== Leaf proteome of Clusia minor cuttings grown in a greenhouse (rows 1–257 of 2056) ==

Clusia minor is a neotropical woody plant that can switch between ordinary C3 photosynthesis and crassulacean acid metabolism (CAM), in which CO2 is fixed at night by phosphoenolpyruvate carboxylase, stored as malic acid and released to RuBisCO during the day. Clonal cuttings were either kept shaded and watered or put in full summer sun without irrigation for a week. Leaf discs were then collected at four times across a day and night (4 am, 8 am, 1 pm and 7 pm) and pooled for this overview. Proteins were recovered from the pellet left after metabolite extraction.

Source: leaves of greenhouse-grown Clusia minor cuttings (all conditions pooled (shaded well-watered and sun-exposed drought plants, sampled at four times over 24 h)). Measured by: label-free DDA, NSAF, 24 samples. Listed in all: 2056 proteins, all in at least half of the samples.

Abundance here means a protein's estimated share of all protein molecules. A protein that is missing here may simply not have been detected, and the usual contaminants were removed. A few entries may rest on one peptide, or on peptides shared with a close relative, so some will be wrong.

Ribulose bisphosphate carboxylase large chain (Cmi0.g1823.t1) [7200 ppm]
Glyceraldehyde-3-phosphate dehydrogenase, cytosolic (Cmi0.g39929.t1) [5000 ppm]
Glyceraldehyde-3-phosphate dehydrogenase, cytosolic (Cmi0.g85989.t1) [5000 ppm]
Glyceraldehyde-3-phosphate dehydrogenase, cytosolic (Cmi0.g98969.t1) [4700 ppm]
Ribulose bisphosphate carboxylase/oxygenase activase 2, chloroplastic (Cmi0.g98000.t1) [4500 ppm]
Ribulose bisphosphate carboxylase/oxygenase activase 1, chloroplastic (Cmi0.g97450.t1) [3900 ppm]
ATP synthase subunit beta, chloroplastic (Cmi0.g91953.t1) [3800 ppm]
Ribulose bisphosphate carboxylase/oxygenase activase 2, chloroplastic (Cmi0.g43702.t1) [3700 ppm]
Ribulose bisphosphate carboxylase/oxygenase activase 2, chloroplastic (Cmi0.g32284.t1) [3700 ppm]
ATP synthase subunit beta, chloroplastic (Cmi0.g66091.t2) [3600 ppm]
18.2 kDa class I heat shock protein (Cmi0.g93130.t1) [3500 ppm]
Ribulose bisphosphate carboxylase large chain (Cmi0.g66090.t1) [3400 ppm]
Ribulose bisphosphate carboxylase/oxygenase activase 1, chloroplastic (Cmi0.g84281.t1) [3400 ppm]
Glyceraldehyde-3-phosphate dehydrogenase, cytosolic (Cmi0.g30793.t1) [3400 ppm]
18.2 kDa class I heat shock protein (Cmi0.g93133.t1) [3400 ppm]
18.2 kDa class I heat shock protein (Cmi0.g84206.t1) [3300 ppm]
Histone H4 (Cmi0.g87880.t1) [3300 ppm]
18.2 kDa class I heat shock protein (Cmi0.g97063.t1) [3300 ppm]
Phosphoglycerate kinase, cytosolic (Cmi0.g62205.t1) [3200 ppm]
18.2 kDa class I heat shock protein (Cmi0.g97069.t1) [3100 ppm]
ATP synthase subunit beta, chloroplastic (Cmi0.g1825.t1) [3100 ppm]
18.2 kDa class I heat shock protein (Cmi0.g49083.t1) [3100 ppm]
18.2 kDa class I heat shock protein (Cmi0.g84205.t1) [3000 ppm]
Triosephosphate isomerase, cytosolic (Cmi0.g14003.t1) [3000 ppm]
Oxygen-evolving enhancer protein 1, chloroplastic (Cmi0.g70375.t1) [3000 ppm]
Peroxisomal (S)-2-hydroxy-acid oxidase (Cmi0.g97804.t1) [3000 ppm]
Oxygen-evolving enhancer protein 2, chloroplastic (Cmi0.g44853.t1) [3000 ppm]
Oxygen-evolving enhancer protein 1, chloroplastic (Cmi0.g53261.t1) [2900 ppm]
Fructose-bisphosphate aldolase 1, cytoplasmic (Cmi0.g65115.t1) [2900 ppm]
Peroxisomal (S)-2-hydroxy-acid oxidase (Cmi0.g49973.t1) [2900 ppm]
Oxygen-evolving enhancer protein 1, chloroplastic (Cmi0.g42239.t1) [2900 ppm]
18.2 kDa class I heat shock protein (Cmi0.g97071.t1) [2800 ppm]
18.2 kDa class I heat shock protein (Cmi0.g84203.t1) [2800 ppm]
ATP synthase subunit alpha, chloroplastic (Cmi0.g76028.t1) [2700 ppm]
Glyceraldehyde-3-phosphate dehydrogenase, cytosolic (Cmi0.g57982.t1) [2700 ppm]
Peroxiredoxin Q, chloroplastic (Cmi0.g19118.t1) [2700 ppm]
18.2 kDa class I heat shock protein (Cmi0.g25388.t1) [2600 ppm, detected in 23 of 24]
Oxygen-evolving enhancer protein 2, chloroplastic (Cmi0.g16727.t1) [2600 ppm]
18.2 kDa class I heat shock protein (Cmi0.g31723.t1) [2600 ppm, detected in 23 of 24]
18.2 kDa class I heat shock protein (Cmi0.g51225.t1) [2500 ppm, detected in 23 of 24]
18.2 kDa class I heat shock protein (Cmi0.g50952.t1) [2400 ppm]
14-3-3-like protein (Cmi0.g41610.t1) [2400 ppm]
14-3-3-like protein (Cmi0.g87741.t1) [2400 ppm]
Photosystem I reaction center subunit IV A, chloroplastic (Cmi0.g7554.t1) [2400 ppm]
17.9 kDa class II heat shock protein (Cmi0.g24013.t1) [2300 ppm]
Small heat shock protein, chloroplastic (Cmi0.g13929.t1) [2300 ppm, detected in 23 of 24]
18.2 kDa class I heat shock protein (Cmi0.g68323.t1) [2300 ppm]
Small heat shock protein, chloroplastic (Cmi0.g57667.t1) [2300 ppm, detected in 23 of 24]
Enolase (Cmi0.g65122.t1) [2200 ppm]
Enolase (Cmi0.g53992.t1) [2200 ppm]
18.2 kDa class I heat shock protein (Cmi0.g84202.t1) [2200 ppm]
ATP synthase subunit beta, mitochondrial (Cmi0.g83922.t1) [2200 ppm]
Phosphoenolpyruvate carboxylase (Cmi0.g16392.t1) [2200 ppm]
Heat shock cognate 70 kDa protein (Cmi0.g3993.t1) [2200 ppm]
14-3-3-like protein (Cmi0.g91794.t1) [2200 ppm]
ATP synthase subunit beta, mitochondrial (Cmi0.g27208.t1) [2100 ppm]
Malate dehydrogenase, cytoplasmic (Cmi0.g29745.t1) [2100 ppm]
Phosphoglycerate kinase, chloroplastic (Cmi0.g86147.t1) [2100 ppm]
Malate dehydrogenase, cytoplasmic (Cmi0.g51576.t1) [2100 ppm]
Ribulose bisphosphate carboxylase small subunit, chloroplastic (Cmi0.g54081.t1) [2100 ppm]
Serine hydroxymethyltransferase, mitochondrial (Cmi0.g32091.t1) [2000 ppm]
14-3-3-like protein (Cmi0.g20355.t1) [2000 ppm]
Serine hydroxymethyltransferase, mitochondrial (Cmi0.g68861.t1) [2000 ppm]
Fructose-bisphosphate aldolase 6, cytosolic (Cmi0.g80795.t1) [2000 ppm]
Phosphoenolpyruvate carboxylase, housekeeping isozyme (Cmi0.g74650.t1) [2000 ppm]
Photosystem I reaction center subunit II, chloroplastic (Cmi0.g3036.t1) [2000 ppm]
Heat shock cognate 70 kDa protein (Cmi0.g97058.t1) [2000 ppm]
Glyceraldehyde-3-phosphate dehydrogenase A, chloroplastic (Cmi0.g208.t1) [2000 ppm]
Ribulose bisphosphate carboxylase small subunit, chloroplastic (Cmi0.g87735.t1) [2000 ppm]
Malate dehydrogenase (Cmi0.g7567.t1) [1900 ppm]
Cytochrome f (Cmi0.g13973.t1) [1900 ppm]
Heat shock cognate 70 kDa protein (Cmi0.g70080.t1) [1900 ppm]
Phosphoenolpyruvate carboxykinase (ATP) 1 (Cmi0.g16320.t1) [1900 ppm]
Cysteine synthase, chloroplastic/chromoplastic (Cmi0.g6020.t1) [1900 ppm]
Phosphoenolpyruvate carboxykinase (ATP) 1 (Cmi0.g8208.t1) [1800 ppm]
RuBisCO large subunit-binding protein subunit alpha, chloroplastic (Cmi0.g29283.t1) [1800 ppm]
Photosystem II CP47 reaction center protein (Cmi0.g82887.t2) [1800 ppm]
20 kDa chaperonin, chloroplastic (Cmi0.g48711.t1) [1800 ppm]
Heat shock 70 kDa protein 1 (Cmi0.g78087.t1) [1800 ppm]
Probable histone H2B.1 (Cmi0.g3980.t1) [1800 ppm]
Heat shock protein 83 (Cmi0.g14282.t1) [1800 ppm]
Heat shock protein 83 (Cmi0.g42549.t1) [1800 ppm]
Elongation factor Tu, chloroplastic (Cmi0.g35789.t1) [1800 ppm]
Elongation factor Tu, chloroplastic (Cmi0.g88367.t1) [1700 ppm]
Ferredoxin--NADP reductase, chloroplastic (Cmi0.g84443.t1) [1700 ppm]
Actin (Cmi0.g5418.t1) [1700 ppm]
Chaperonin 60 subunit beta 2, chloroplastic (Cmi0.g58711.t1) [1700 ppm]
Catalase isozyme 1 (Cmi0.g9589.t1) [1700 ppm]
L-ascorbate peroxidase, cytosolic (Cmi0.g41897.t1) [1700 ppm]
Ferredoxin--NADP reductase, leaf isozyme, chloroplastic (Cmi0.g13548.t1) [1700 ppm]
Photosystem II 22 kDa protein 1, chloroplastic (Cmi0.g62061.t1) [1600 ppm]
Chaperonin 60 subunit beta 2, chloroplastic (Cmi0.g74965.t1) [1600 ppm]
18.2 kDa class I heat shock protein (Cmi0.g97077.t1) [1600 ppm]
40S ribosomal protein S14-2 (Cmi0.g97813.t1) [1600 ppm]
Heat shock cognate protein 80 (Cmi0.g2700.t1) [1600 ppm]
Photosystem II 22 kDa protein, chloroplastic (Cmi0.g64645.t1) [1600 ppm]
Phosphoribulokinase, chloroplastic (Cmi0.g52968.t1) [1600 ppm]
Quinone-oxidoreductase homolog, chloroplastic (Cmi0.g80130.t1) [1600 ppm]
Glyceraldehyde-3-phosphate dehydrogenase GAPB, chloroplastic (Cmi0.g57939.t1) [1600 ppm]
ATP synthase gamma chain, chloroplastic (Cmi0.g37556.t1) [1600 ppm]
Phosphoribulokinase, chloroplastic (Cmi0.g84886.t1) [1600 ppm]
Photosystem II 22 kDa protein, chloroplastic (Cmi0.g90742.t1) [1500 ppm]
L-ascorbate peroxidase, cytosolic (Cmi0.g58150.t1) [1500 ppm]
Photosystem I reaction center subunit II, chloroplastic (Cmi0.g24499.t1) [1500 ppm]
Glutamine synthetase cytosolic isozyme 1 (Cmi0.g34471.t1) [1500 ppm]
Stromal 70 kDa heat shock-related protein, chloroplastic (Cmi0.g98232.t1) [1500 ppm]
Heat shock cognate 70 kDa protein (Cmi0.g96275.t1) [1500 ppm]
Fructose-bisphosphate aldolase 2, chloroplastic (Cmi0.g36114.t1) [1500 ppm]
Quinone-oxidoreductase homolog, chloroplastic (Cmi0.g79471.t1) [1500 ppm]
L-ascorbate peroxidase, cytosolic (Cmi0.g94320.t1) [1500 ppm]
Beta carbonic anhydrase 1, chloroplastic (Cmi0.g66229.t1) [1500 ppm]
Cysteine synthase (Cmi0.g10094.t1) [1500 ppm]
Chaperone protein ClpB1 (Cmi0.g62789.t1) [1500 ppm]
Chlorophyll a-b binding protein CP29.2, chloroplastic (Cmi0.g61143.t1) [1500 ppm]
Glycerate dehydrogenase (Cmi0.g89936.t1) [1500 ppm]
Cysteine synthase (Cmi0.g10704.t1) [1500 ppm]
Serine--glyoxylate aminotransferase (Cmi0.g83156.t1) [1400 ppm]
Ribulose bisphosphate carboxylase small subunit, chloroplastic (Cmi0.g4285.t1) [1400 ppm]
Aminomethyltransferase, mitochondrial (Cmi0.g22178.t1) [1400 ppm]
Chlorophyll a-b binding protein 40, chloroplastic (Cmi0.g51137.t1) [1400 ppm]
60S ribosomal protein L9 (Cmi0.g95012.t1) [1400 ppm]
Peptidyl-prolyl cis-trans isomerase (Cmi0.g40266.t1) [1400 ppm]
Peroxiredoxin-2F, mitochondrial (Cmi0.g81537.t1) [1400 ppm]
Sedoheptulose-1,7-bisphosphatase, chloroplastic (Cmi0.g29541.t1) [1400 ppm]
Actin-7 (Cmi0.g49431.t1) [1400 ppm]
Plastocyanin A, chloroplastic (Cmi0.g26210.t1) [1400 ppm]
14-3-3-like protein GF14 lambda (Cmi0.g38440.t1) [1400 ppm]
14-3-3-like protein GF14 lambda (Cmi0.g32077.t1) [1400 ppm]
Photosystem I reaction center subunit IV A, chloroplastic (Cmi0.g24846.t1) [1400 ppm]
RuBisCO large subunit-binding protein subunit alpha, chloroplastic (Cmi0.g614.t1) [1400 ppm]
Chlorophyll a-b binding protein CP26, chloroplastic (Cmi0.g47749.t1) [1400 ppm]
Peroxiredoxin Q, chloroplastic (Cmi0.g56884.t1) [1400 ppm]
Aminomethyltransferase, mitochondrial (Cmi0.g31827.t1) [1400 ppm]
Photosystem II D2 protein (Cmi0.g8092.t1) [1400 ppm]
Transketolase-1, chloroplastic (Cmi0.g33946.t1) [1400 ppm]
Malate dehydrogenase, glyoxysomal (Cmi0.g16637.t1) [1300 ppm]
17.5 kDa class I heat shock protein (Cmi0.g15273.t1) [1300 ppm]
Chloroplast stem-loop binding protein of 41 kDa b, chloroplastic (Cmi0.g93292.t1) [1300 ppm]
Transketolase-1, chloroplastic (Cmi0.g96657.t1) [1300 ppm]
NADPH-dependent alkenal/one oxidoreductase, chloroplastic (Cmi0.g12540.t1) [1300 ppm]
Proteasome subunit alpha type-6 (Cmi0.g45233.t1) [1300 ppm]
Chlorophyll a-b binding protein CP26, chloroplastic (Cmi0.g69151.t1) [1300 ppm]
Aminomethyltransferase, mitochondrial (Cmi0.g20112.t1) [1300 ppm]
Photosystem II CP43 reaction center protein (Cmi0.g8091.t1) [1300 ppm]
NADPH-dependent alkenal/one oxidoreductase, chloroplastic (Cmi0.g23443.t1) [1300 ppm]
Actin-97 (Cmi0.g17775.t1) [1300 ppm]
Phosphoenolpyruvate carboxykinase (ATP) 1 (Cmi0.g60265.t1) [1300 ppm]
14-3-3-like protein GF14 lambda (Cmi0.g72287.t1) [1300 ppm]
Glyceraldehyde-3-phosphate dehydrogenase A, chloroplastic (Cmi0.g95866.t1) [1300 ppm]
Peroxisomal (S)-2-hydroxy-acid oxidase (Cmi0.g87566.t1) [1300 ppm]
Fructose-bisphosphate aldolase, cytoplasmic isozyme 1 (Cmi0.g41811.t1) [1300 ppm]
Chloroplast stem-loop binding protein of 41 kDa b, chloroplastic (Cmi0.g47030.t1) [1300 ppm]
Thioredoxin-like protein CDSP32, chloroplastic (Cmi0.g40673.t1) [1300 ppm]
2-Cys peroxiredoxin BAS1-like, chloroplastic (Cmi0.g9925.t1) [1300 ppm]
Fructose-1,6-bisphosphatase, cytosolic (Cmi0.g11673.t1) [1300 ppm]
Cinnamyl alcohol dehydrogenase 1 (Cmi0.g37601.t1) [1300 ppm]
Phosphoenolpyruvate carboxylase, housekeeping isozyme (Cmi0.g48726.t1) [1300 ppm]
Cinnamyl alcohol dehydrogenase 1 (Cmi0.g43479.t1) [1300 ppm]
Heat shock cognate protein 80 (Cmi0.g14678.t1) [1300 ppm]
Photosystem II CP47 reaction center protein (Cmi0.g35207.t1) [1300 ppm]
Plastocyanin A, chloroplastic (Cmi0.g11271.t1) [1300 ppm]
Chaperonin 60 subunit beta 2, chloroplastic (Cmi0.g61307.t1) [1300 ppm]
Glutathione S-transferase F6 (Cmi0.g82993.t1) [1200 ppm]
Protein PLASTID TRANSCRIPTIONALLY ACTIVE 16, chloroplastic (Cmi0.g26422.t1) [1200 ppm]
Thioredoxin-like protein CDSP32, chloroplastic (Cmi0.g87313.t1) [1200 ppm]
14-3-3 protein 7 (Cmi0.g64498.t1) [1200 ppm]
Fructose-bisphosphate aldolase, cytoplasmic isozyme 1 (Cmi0.g6250.t1) [1200 ppm]
18.2 kDa class I heat shock protein (Cmi0.g84201.t1) [1200 ppm]
Isocitrate dehydrogenase (Cmi0.g33814.t1) [1200 ppm]
Quinone-oxidoreductase homolog, chloroplastic (Cmi0.g62833.t1) [1200 ppm]
Glutathione S-transferase F6 (Cmi0.g82991.t1) [1200 ppm]
2-Cys peroxiredoxin BAS1-like, chloroplastic (Cmi0.g10016.t1) [1200 ppm]
40S ribosomal protein S15 (Cmi0.g56241.t1) [1200 ppm]
Eukaryotic initiation factor 4A-8 (Cmi0.g71760.t1) [1200 ppm]
Glutamine synthetase cytosolic isozyme 1 (Cmi0.g29170.t1) [1200 ppm]
Formate dehydrogenase, mitochondrial (Cmi0.g66241.t1) [1200 ppm]
Thylakoid lumenal 29 kDa protein, chloroplastic (Cmi0.g20350.t1) [1200 ppm]
NADPH-dependent alkenal/one oxidoreductase, chloroplastic (Cmi0.g31220.t2) [1200 ppm]
Oxygen-evolving enhancer protein 3-2, chloroplastic (Cmi0.g17572.t1) [1200 ppm]
NADPH-dependent oxidoreductase 2-alkenal reductase (Cmi0.g96015.t1) [1200 ppm]
Probable mitochondrial-processing peptidase subunit beta, mitochondrial (Cmi0.g41060.t1) [1200 ppm]
Mitochondrial outer membrane protein porin of 36 kDa (Cmi0.g19011.t1) [1200 ppm]
Chaperonin 60 subunit beta 2, chloroplastic (Cmi0.g44046.t1) [1200 ppm]
Proteasome subunit alpha type-6 (Cmi0.g16871.t1) [1200 ppm]
Lactoylglutathione lyase GLX1 (Cmi0.g1763.t1) [1200 ppm]
Glycine cleavage system H protein, mitochondrial (Cmi0.g21363.t1) [1200 ppm]
UPF0603 protein At1g54780, chloroplastic (Cmi0.g61059.t1) [1200 ppm]
Chlorophyll a-b binding protein 21, chloroplastic (Cmi0.g97832.t1) [1200 ppm]
Uncharacterized protein At2g37660, chloroplastic (Cmi0.g84298.t1) [1200 ppm]
Thylakoid lumenal 29 kDa protein, chloroplastic (Cmi0.g73167.t1) [1200 ppm]
Histone H2A (Cmi0.g18894.t1) [1200 ppm]
Oxygen-evolving enhancer protein 3-2, chloroplastic (Cmi0.g27934.t1) [1200 ppm]
Mitochondrial-processing peptidase subunit alpha (Cmi0.g81674.t1) [1200 ppm]
Beta carbonic anhydrase 1, chloroplastic (Cmi0.g5165.t1) [1100 ppm]
NADPH-dependent alkenal/one oxidoreductase, chloroplastic (Cmi0.g90316.t1) [1100 ppm]
60S ribosomal protein L14-1 (Cmi0.g72044.t1) [1100 ppm]
Probable mitochondrial-processing peptidase subunit beta, mitochondrial (Cmi0.g72730.t1) [1100 ppm]
NADPH-dependent oxidoreductase 2-alkenal reductase (Cmi0.g82561.t1) [1100 ppm]
Chloroplast stem-loop binding protein of 41 kDa a, chloroplastic (Cmi0.g90829.t1) [1100 ppm]
Isocitrate dehydrogenase (Cmi0.g26149.t1) [1100 ppm]
Acetyl-coenzyme A carboxylase carboxyl transferase subunit beta, chloroplastic (Cmi0.g45430.t1) [1100 ppm]
Tubulin beta-7 chain (Cmi0.g16211.t1) [1100 ppm]
Formate dehydrogenase, mitochondrial (Cmi0.g21121.t1) [1100 ppm]
Photosystem II CP43 reaction center protein (Cmi0.g79485.t1) [1100 ppm]
Peptidyl-prolyl cis-trans isomerase CYP38, chloroplastic (Cmi0.g25669.t1) [1100 ppm]
Chloroplast stem-loop binding protein of 41 kDa a, chloroplastic (Cmi0.g94451.t1) [1100 ppm]
Eukaryotic initiation factor 4A-8 (Cmi0.g57173.t1) [1100 ppm]
Isocitrate dehydrogenase (Cmi0.g4928.t1) [1100 ppm]
Eukaryotic initiation factor 4A-8 (Cmi0.g16247.t1) [1100 ppm]
Mitochondrial outer membrane protein porin of 34 kDa (Cmi0.g84414.t1) [1100 ppm]
Glutamate--glyoxylate aminotransferase 2 (Cmi0.g44688.t1) [1100 ppm]
Alpha-1,4 glucan phosphorylase L isozyme, chloroplastic/amyloplastic (Cmi0.g18324.t1) [1100 ppm]
Heat shock protein 90-5, chloroplastic (Cmi0.g10510.t1) [1100 ppm]
Alpha-1,4 glucan phosphorylase L isozyme, chloroplastic/amyloplastic (Cmi0.g72736.t1) [1100 ppm]
Proteasome subunit alpha type-2-B (Cmi0.g82307.t1) [1100 ppm]
CBS domain-containing protein CBSX3, mitochondrial (Cmi0.g75812.t1) [1100 ppm]
Peptidyl-prolyl cis-trans isomerase (Cmi0.g67099.t1) [1100 ppm]
ADP,ATP carrier protein 3, mitochondrial (Cmi0.g31422.t1) [1100 ppm]
Cysteine synthase (Cmi0.g81562.t1) [1100 ppm]
Glyceraldehyde-3-phosphate dehydrogenase B, chloroplastic (Cmi0.g79403.t1) [1100 ppm]
17.5 kDa class I heat shock protein (Cmi0.g87703.t1) [1100 ppm]
Tubulin beta-3 chain (Cmi0.g56361.t1) [1100 ppm]
Photosystem II CP47 reaction center protein (Cmi0.g24.t1) [1100 ppm]
Glycine cleavage system H protein, mitochondrial (Cmi0.g17544.t1) [1100 ppm]
Mitochondrial-processing peptidase subunit alpha (Cmi0.g52555.t1) [1100 ppm]
Stem-specific protein TSJT1 (Cmi0.g24459.t1) [1100 ppm]
Cysteine synthase, chloroplastic/chromoplastic (Cmi0.g21294.t1) [1100 ppm]
Photosystem I reaction center subunit IV A, chloroplastic (Cmi0.g51587.t1) [1100 ppm]
Heat shock 70 kDa protein (Cmi0.g86330.t1) [1100 ppm]
Heat shock protein 21, chloroplastic (Cmi0.g119.t1) [1100 ppm]
Heat shock protein 90-5, chloroplastic (Cmi0.g92446.t1) [1100 ppm]
Stromal 70 kDa heat shock-related protein, chloroplastic (Cmi0.g19424.t1) [1100 ppm]
Proteasome subunit alpha type-2-B (Cmi0.g44745.t1) [1100 ppm]
Major allergen Mal d 1 (Cmi0.g84536.t1) [1100 ppm]
ATP synthase subunit alpha, mitochondrial (Cmi0.g4145.t1) [1100 ppm]
Succinate--CoA ligase (Cmi0.g85387.t1) [1000 ppm]
Superoxide dismutase (Cmi0.g33454.t1) [1000 ppm]
40S ribosomal protein S13 (Cmi0.g89723.t1) [1000 ppm]
UTP--glucose-1-phosphate uridylyltransferase (Cmi0.g16769.t1) [1000 ppm]
Fructokinase-2 (Cmi0.g45524.t1) [1000 ppm]
Fructose-1,6-bisphosphatase, chloroplastic (Cmi0.g78049.t1) [1000 ppm]
Catalase isozyme 1 (Cmi0.g79389.t1) [1000 ppm]
Catalase isozyme 1 (Cmi0.g26230.t1) [1000 ppm]
Mitochondrial outer membrane protein porin of 34 kDa (Cmi0.g61975.t1) [1000 ppm]
Glycine cleavage system H protein, mitochondrial (Cmi0.g51414.t1) [1000 ppm]
Fructose-bisphosphate aldolase 2, chloroplastic (Cmi0.g40291.t1) [1000 ppm]
Thiamine thiazole synthase 2, chloroplastic (Cmi0.g12911.t1) [1000 ppm]
Phosphoglycerate kinase, cytosolic (Cmi0.g13723.t1) [1000 ppm]
ADP-ribosylation factor 1 (Cmi0.g40749.t1) [1000 ppm]
Chaperone protein ClpC, chloroplastic (Cmi0.g30675.t1) [1000 ppm]
14-3-3 protein 7 (Cmi0.g74864.t1) [1000 ppm]
hypothetical protein (Cmi0.g64084.t1) [1000 ppm]
ATP-dependent zinc metalloprotease FTSH, chloroplastic (Cmi0.g9581.t1) [1000 ppm]
Chaperone protein ClpC, chloroplastic (Cmi0.g11428.t1) [1000 ppm]
UTP--glucose-1-phosphate uridylyltransferase (Cmi0.g30965.t1) [1000 ppm]
Phosphoglucomutase, cytoplasmic (Cmi0.g48081.t1) [990 ppm]
40S ribosomal protein S7 (Cmi0.g72615.t1) [990 ppm]

Besides RuBisCO, RuBisCO activase, chloroplast ATP synthase and cytosolic glycolytic enzymes, many small heat shock proteins (18.2 kDa class I, 17.9 kDa class II and chloroplastic forms) rank near the top. This likely reflects the plants kept in full summer sun without water, since such chaperones are induced by heat and high light. The genome descends from ancient polyploids, so one protein often appears as several closely related gene copies.